## TG 18:1_18:2_19:0

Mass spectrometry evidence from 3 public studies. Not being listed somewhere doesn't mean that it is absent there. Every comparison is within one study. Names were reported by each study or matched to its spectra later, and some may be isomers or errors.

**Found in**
* blood plasma (Mus musculus) | 1 study
* inguinal adipose tissue (Mus musculus) | 1 study
* perigonadal adipose tissue (Mus musculus) | 1 study

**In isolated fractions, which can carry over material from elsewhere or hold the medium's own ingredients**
* heart, mitochondria (Mus musculus) | 1 study